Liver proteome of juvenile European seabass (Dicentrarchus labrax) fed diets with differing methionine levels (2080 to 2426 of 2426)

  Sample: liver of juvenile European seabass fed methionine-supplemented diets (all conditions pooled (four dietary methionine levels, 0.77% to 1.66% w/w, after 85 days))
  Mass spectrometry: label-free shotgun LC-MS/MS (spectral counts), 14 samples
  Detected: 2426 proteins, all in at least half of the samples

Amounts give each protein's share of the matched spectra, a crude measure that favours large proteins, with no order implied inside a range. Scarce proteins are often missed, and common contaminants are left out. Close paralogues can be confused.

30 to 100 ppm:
id	description
A0A8C4DB07	Ribosome binding protein 1a
A0A8C4DE72	26S proteasome non-ATPase regulatory subunit 5
A0A8C4DH07	Vacuolar protein sorting-associated protein 11 homolog
A0A8C4DPX9	Endoplasmic reticulum lectin
A0A8C4E2D4	Calcium uptake protein 1, mitochondrial
A0A8C4EGT5	DNA-directed RNA polymerase subunit
A0A8C4EJX1	Protein-lysine N-trimethyltransferase SMYD5
A0A8C4ELY3	Biotinidase
A0A8C4EM68	Macrophage-capping protein
A0A8C4EN75	MACPF domain-containing protein
A0A8C4ETB8	Arf-GAP with coiled-coil, ANK repeat and PH domain-containing protein
A0A8C4F400	FAD synthase
A0A8C4F461	Exocyst complex component 1
A0A8C4FEK9	Diaphanous-related formin 2
A0A8C4GV33	palmitoyl-protein hydrolase
A0A8C4H2X4	SUMO-activating enzyme subunit 1
A0A8C4H6X6	MSP domain-containing protein
A0A8C4HBW7	HHIP like 1
A0A8C4HDK5	ATP-dependent 6-phosphofructokinase
A0A8C4HH78	Diacylglycerol kinase
A0A8C4HIM0	Coiled-coil domain-containing protein 22
A0A8C4HIN5	Annexin
A0A8C4HJK8	Cytochrome P450 2J2
A0A8C4HQH0	Metalloendopeptidase
A0A8C4HXD4	Selenocysteine lyase
A0A8C4IAT3	TBC1 domain family member 15
A0A8C4IC25	FHF complex subunit HOOK-interacting protein C-terminal domain-containing protein
A0A8C4IE03	Tyrosine-protein kinase
A0A8C4II04	RRM domain-containing protein
A0A8C4ISQ6	Dynein cytoplasmic 1 intermediate chain 2
A0A8P4FZG0	BRO1 domain-containing protein BROX
A0A8P4G1F1	Thioredoxin
A0A8P4G3Z1	VWFA domain-containing protein
A0A8P4GAM7	Chromobox 1
A0A8P4GFA7	Fatty acid synthase
A0A8P4GJV9	Guanine nucleotide-binding protein G(Olf) subunit alpha
A0A8P4GRV6	Uncharacterized protein
A0A8P4JYD5	Zinc transporter
A0A8P4K0U6	Tubulin beta chain
A0A8P4K838	3-keto-steroid reductase/17-beta-hydroxysteroid dehydrogenase 7
A0A8P4KJM2	Large ribosomal subunit protein mL38
A0A8P4KJW7	ELMO/CED-12 domain containing 2
A0A8P4KK29	Inositol-1-monophosphatase
A0A8P4KQ57	Eukaryotic translation initiation factor 4E family member 1c
aadat	Kynurenine/alpha-aminoadipate aminotransferase, mitochondrial
abcd1	ATP-binding cassette, sub-family D (ALD), member 1
abcg5	ATP-binding cassette sub-family G member 5
abi1a	Abl-interactor 1a
acbd3	Golgi resident protein GCP60
ACO2	Aconitate hydratase, mitochondrial
adam10a	Disintegrin and metalloproteinase domain-containing protein 10
adrm1	Proteasomal ubiquitin receptor ADRM1
aff2	Agenet-like domain-containing protein
agt	Angiotensinogen
ankmy2a	Ankyrin repeat and MYND domain containing 2a
ankrd28b	Ankyrin repeat domain 28b
ap1m1	AP-1 complex subunit mu-1
ap3b1a	AP-3 complex subunit beta
aspa	Aspartoacylase
atp13a1	Endoplasmic reticulum transmembrane helix translocase
ATPAF2	ATP synthase mitochondrial F1 complex assembly factor 2
b2m	Beta-2-microglobulin
bltp3b	Bridge-like lipid transfer protein family member 3B
blvra	Biliverdin reductase A
bxdc2	Ribosome biogenesis protein BRX1 homolog
camk1b	Calcium/calmodulin-dependent protein kinase Ib
camk1da	Calcium/calmodulin-dependent protein kinase 1Da
ccdc93	Coiled-coil domain-containing protein 93
cebpz	CCAAT/enhancer-binding protein zeta
cfi	trypsin
chmp1b	Charged multivesicular body protein 1b
chtopa	Chromatin target of PRMT1 protein C-terminal domain-containing protein
cldn2	Claudin 2
clic2	Chloride intracellular channel protein
clybl	Citramalyl-CoA lyase, mitochondrial
CO8G	Complement component C8 gamma chain
commd7	COMM domain containing 7
creb1b	Cyclic AMP-responsive element-binding protein 1
creld2	Cysteine-rich with EGF-like domains 2
cstf3	Cleavage stimulation factor subunit 3
cxadr	CXADR Ig-like cell adhesion molecule
dap3	Small ribosomal subunit protein mS29
ddo	D-aspartate oxidase
ddx46	Probable ATP-dependent RNA helicase DDX46
deptor	DEP domain containing MTOR-interacting protein
dhrs13b.2	Si:ch211-108p6.4
Dila-DAA	MHC class II antigen alpha chain
Dila-DAB	MHC class II antigen beta chain
Dila-TPN	Tapasin
DLA_It03560	Uncharacterized protein
dnajb1b	J domain-containing protein
dnajc9	DnaJ homolog subfamily C member 9
dpt	Dermatopontin
dusp23b	Dual specificity protein phosphatase 23
ecpas	Proteasome-associated protein ECM29 homolog
eepd1	Endonuclease/exonuclease/phosphatase family domain-containing protein 1
eif2b2	Translation initiation factor eIF2B subunit beta
eif2b5	Translation initiation factor eIF2B subunit epsilon
EIF4E3	Eukaryotic translation initiation factor 4E family member 3
eif4enif1	Eukaryotic translation initiation factor 4E nuclear import factor 1
eif4g2b	Eukaryotic translation initiation factor 4 gamma 2
endog	Endonuclease
enpp1	Ectonucleotide pyrophosphatase/phosphodiesterase 1
eps8a	Epidermal growth factor receptor kinase substrate 8-like protein 1
erap1b	Aminopeptidase
exoc7	Exocyst complex component 7
f9b	Coagulation factor IX
fam114a2	Family with sequence similarity 114 member A2
faua	FAU ubiquitin like and ribosomal protein S30 fusion a
fgd4a	FYVE, RhoGEF and PH domain containing 4a
fis1	Mitochondrial fission 1 protein
fkbp3	peptidylprolyl isomerase
fuca2	Alpha-L-fucosidase
fxn	Frataxin, mitochondrial
fyco1a	FYVE and coiled-coil domain-containing protein 1
galk1	Galactokinase 1
galnt2	Polypeptide N-acetylgalactosaminyltransferase
galt	Galactose-1-phosphate uridylyltransferase
glb1	Beta-galactosidase
GNA13	G protein subunit alpha 13
gpx7	Glutathione peroxidase
gripap1	GRIP1 associated protein 1
gyg1a	glycogenin glucosyltransferase
hacd3	Very-long-chain (3R)-3-hydroxyacyl-CoA dehydratase
herc2	E3 ubiquitin-protein ligase HERC2
hgh1	Protein HGH1 homolog
hpcal1	Hippocalcin-like protein 1
hsd17b7	3-keto-steroid reductase/17-beta-hydroxysteroid dehydrogenase 7
hspb8	Heat shock protein b8
htt	Huntingtin
ifih1	RNA helicase
ilf3b	Interleukin enhancer binding factor 3b
IPO9	Importin-9
ITFG3	Protein ITFG3
itpka	Kinase
kank1a	KN motif and ankyrin repeat domains 1a
kiaa1191	Putative monooxygenase p33MONOX
kif1b	plus-end-directed kinesin ATPase
lamtor1	Ragulator complex protein LAMTOR1
lmf2a	Lipase maturation factor
LOC127351478	Tyrosine-protein kinase
LOC127352089	long-chain-fatty-acid--CoA ligase
LOC127352906	Endoplasmic reticulum-Golgi intermediate compartment protein
LOC127353458	Guanine nucleotide-binding protein G(o) subunit alpha
LOC127354065	Myosin, heavy chain 10, non-muscle
LOC127354462	Transcription activator BRG1
LOC127355334	Ryanodine receptor 3
LOC127355408	Oxysterol-binding protein
LOC127355418	Caspase-6
LOC127355583	unspecific monooxygenase
LOC127357173	RRM domain-containing protein
LOC127358019	Ig-like domain-containing protein
LOC127358085	Apolipoprotein M
LOC127360869	Ribosome quality control complex subunit NEMF
LOC127362027	Solute carrier family 25 member 36a
LOC127363442	EF-hand domain-containing protein
LOC127366627	Apolipoprotein A-IV
LOC127366840	C-type lectin domain-containing protein
LOC127367297	Protein S100
LOC127367323	BCL2-associated athanogene 6
LOC127368129	trans-L-3-hydroxyproline dehydratase
LOC127369160	RRM domain-containing protein
LOC127369341	Peptidase S1 domain-containing protein
LOC127369433	Threonine synthase like 1
LOC127370057	Endoplasmic reticulum metallopeptidase 1
LOC127370270	Aminotransferase class I/classII large domain-containing protein
LOC127370529	Protein AMBP
LOC127372226	tRNA (32-2'-O)-methyltransferase regulator THADA
LOC127372514	Cytochrome c oxidase subunit 6C
LOC127372784	Target of myb1 like 2 membrane trafficking protein
LOC127372831	DDB1- and CUL4-associated factor 7
LOC127373085	Pentraxin family member
LOC127373473	Desmoglein 2
LOC127374467	TBC1 domain family member 9B
LOC127374614	Fibrinogen C-terminal domain-containing protein
LOC127375666	Uncharacterized protein
LOC127375864	ISG15 ubiquitin like modifier
LOC127376831	Core histone macro-H2A
LOC127377869	ER membrane protein complex subunit 3
LOC127378678	glutaminase
LOC127378719	Dynein light chain Tctex-type 1
lrrc40	Leucine-rich repeat protein SHOC-2
ltn1	E3 ubiquitin-protein ligase listerin
LUC7L	Putative RNA-binding protein Luc7-like 1
lzic	Leucine zipper and CTNNBIP1 domain containing
man1a1	alpha-1,2-Mannosidase
man2c1	alpha-mannosidase
mapkapk2a	non-specific serine/threonine protein kinase
mat2b	Methionine adenosyltransferase 2 subunit beta
mmaa	Metabolism of cobalamin associated A
mms19	MMS19 nucleotide excision repair protein
mov10a	RNA helicase
mpi	Mannose-6-phosphate isomerase
mre11a	Double-strand break repair protein
mrpl17	Large ribosomal subunit protein bL17m
MRPL43	Large ribosomal subunit protein mL43
mrpl9	Large ribosomal subunit protein bL9m
mrps16	Small ribosomal subunit protein bS16m
msraa	Mitochondrial peptide methionine sulfoxide reductase
mtrex	Exosome RNA helicase MTR4
MxA	Interferon-induced GTP-binding protein Mx
mybbp1a	Myb-binding protein 1A
myo1hb	Myosin IHb
myo5b	Unconventional myosin-Vb
nccrp1	F-box only protein 50
NDUFA4	Cytochrome c oxidase subunit NDUFA4
ndufab1b	Acyl carrier protein
NHLRC2	NHL repeat-containing protein 2
npl	N-acetylneuraminate lyase
npm1a	Nucleophosmin
nt5dc3	5'-nucleotidase domain-containing protein 3
nup133	Nuclear pore complex protein Nup133
nup205	Nucleoporin 205
olah	S-acyl fatty acid synthase thioesterase, medium chain
otud6b	ubiquitinyl hydrolase 1
pdlim1	PDZ and LIM domain 1 (elfin)
pglyrp2	N-acetylmuramoyl-L-alanine amidase
PHF5A	PHD finger protein 5A
pof1b	POF1B actin binding protein
ppid	Peptidyl-prolyl cis-trans isomerase D
ppil1	Peptidyl-prolyl cis-trans isomerase
ppp1r13l	Protein phosphatase 1, regulatory subunit 13 like
ppp1r9ala	Neurabin-1
ppp5c	Serine/threonine-protein phosphatase
ppp6r2b	Protein phosphatase 6, regulatory subunit 2b
prkci	Protein kinase C
prrc1	Non-canonical purine NTP phosphatase/PRRC1 domain-containing protein
psat1	Phosphoserine aminotransferase
ptpn6	Tyrosine-protein phosphatase non-receptor type
pum2	Vitellogenin domain-containing protein
puraa	Purine-rich element binding protein Aa
rab20	Ras-related protein Rab-20
rab4b	Ras-related protein Rab-4
rabggtb	Geranylgeranyl transferase type-2 subunit beta
rbm4.1	RNA-binding protein 4.1
rhogd	Rho-related GTP-binding protein RhoG
rock2b	Rho-associated protein kinase 2
rwdd	RWD domain-containing protein
rxrgb	Retinoic acid receptor RXR
s100v2	S100/CaBP-9k-type calcium binding subdomain domain-containing protein
sarnp	SAP domain-containing protein
scamp2	Secretory carrier-associated membrane protein
scarb2c	Lysosome membrane protein 2
scpep1	Carboxypeptidase
scyl2	SCY1 like pseudokinase 2
SDHC	Succinate dehydrogenase cytochrome b560 subunit, mitochondrial
serbp1b	Hyaluronan/mRNA-binding protein domain-containing protein
serpind1	Serpin peptidase inhibitor, clade D (heparin cofactor), member 1
serpinf2a	Serpin domain-containing protein
si:ch211-197g15.9	TLDc domain-containing protein
si:ch211-198n5.11	methylcrotonoyl-CoA carboxylase
slc12a7b	Solute carrier family 12 member 7b
slc16a10	Monocarboxylate transporter 10
slc16a7	Major facilitator superfamily (MFS) profile domain-containing protein
smarcc1a	SWI/SNF complex subunit SMARCC1
snrpa	U1 small nuclear ribonucleoprotein A
snta1	Syntrophin alpha 1
snx30	Sorting nexin-30
snx7	Sorting nexin 7
spata20	Spermatogenesis associated 20
stim1a	Stromal interaction molecule 1a
stx16	Syntaxin-16
stxbp2	Syntaxin binding protein 2
sub1b	Activated RNA polymerase II transcriptional coactivator p15
supv3l1	ATP-dependent RNA helicase SUPV3L1, mitochondrial
TDO2	Tryptophan 2,3-dioxygenase
tex264a	Testis expressed 264, ER-phagy receptor a
tfr2	Transferrin receptor protein 2
thnsl2	Threonine synthase-like 2
thoc1	THO complex 1
timm9	Mitochondrial import inner membrane translocase subunit
tmem109	Transmembrane protein 109
tmem167a	Protein kish
tmem256	Transmembrane protein 256
tpp1	Tripeptidyl-peptidase 1
uba7	E1 ubiquitin-activating enzyme
ubr1	E3 ubiquitin-protein ligase
uqcc1	Ubiquinol-cytochrome c chaperone domain-containing protein
vac14	Protein VAC14 homolog
vps45	Vacuolar protein sorting-associated protein 45
vtnb	Vitronectin b
washc2c	FAM21/CAPZIP domain-containing protein
WBP2	WW domain-binding protein 2
wdr11	WD repeat-containing protein 11
ythdf1	YTH domain-containing family protein
zgc:136493	Glyoxylate reductase/hydroxypyruvate reductase
zgc:153675	Transmembrane protein 263

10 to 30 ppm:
id	name
A0A8C4DH04	DCN1-like protein
A0A8C4EFQ9	Amine oxidase
A0A8C4ELA2	Si:dkey-12j5.1
A0A8C4EXU5	Exportin-4
A0A8C4F1Q4	Rab GDP dissociation inhibitor
A0A8C4F4S0	Copper transport protein
A0A8C4F6L0	Nipsnap homolog 1 (C. elegans)
A0A8C4GVP5	Transcription elongation factor SPT5
A0A8C4HCI0	Regulator of chromosome condensation 1
A0A8C4HTM6	Hsp90 co-chaperone Cdc37
A0A8C4IYX2	Protein-serine/threonine kinase
A0A8P4G9L9	H15 domain-containing protein
A0A8P4GFI3	ELAV-like protein
A0A8P4GMX4	Neuroblast differentiation-associated protein AHNAK
A0A8P4KI52	Protein MEMO1
abcb7	Iron-sulfur clusters transporter ABCB7, mitochondrial
abcf2b	ATP-binding cassette sub-family F member 2
cadm2a	Ig-like domain-containing protein
capgb	Macrophage-capping protein
dcaf8	DDB1-and CUL4-associated factor 8
ece2b	endothelin-converting enzyme 1
GHITM	Growth hormone-inducible transmembrane protein
glyr1	Cytokine-like nuclear factor N-PAC
golga2	Golgin A2
hm13	Minor histocompatibility antigen H13
hook3	Protein Hook homolog 3
lactb2	Endoribonuclease LACTB2
LOC127350646	Gamma-glutamyltransferase YwrD
LOC127352751	ADP-ribosylation factor
LOC127354152	Nuclear factor 1
LOC127354607	Ig-like domain-containing protein
LOC127358487	C-type lectin domain family 3 member B
LOC127361802	von Willebrand factor A domain-containing protein 5A
LOC127362639	Flotillin
LOC127363833	NIPSNAP domain-containing protein
LOC127366716	Cingulin
LOC127369476	arylamine N-acetyltransferase
LOC127378872	RNA helicase
nmrk1	Nicotinamide riboside kinase 1
nudt3b	diphosphoinositol-polyphosphate diphosphatase
nudt5	ADP-sugar pyrophosphatase
numb	Protein numb homolog
pgp	Glycerol-3-phosphate phosphatase
pnn	Pinin
PNPO	pyridoxal 5'-phosphate synthase
ppp1r12a	Protein phosphatase 1 regulatory subunit
ptpn2a	Tyrosine-protein phosphatase non-receptor type
pum1	Pumilio homolog 1
rabggta	Geranylgeranyl transferase type-2 subunit alpha
relch	RAB11 binding and LisH domain, coiled-coil and HEAT repeat containing
rtn1a	Reticulon
si:dkey-250d21.1	THAP-type domain-containing protein
snx17	Sorting nexin-17
st3gal4	CMP-N-acetylneuraminate-beta-galactosamide-alpha-2,3-sialyltransferase 4
stag2b	Cohesin subunit SA
svild	Supervillin d
tcn2	Transcobalamin-like C-terminal domain-containing protein
tprb	Nucleoprotein TPR
u2surp	U2 snRNP-associated SURP motif-containing protein
unc45a	Unc-45 myosin chaperone A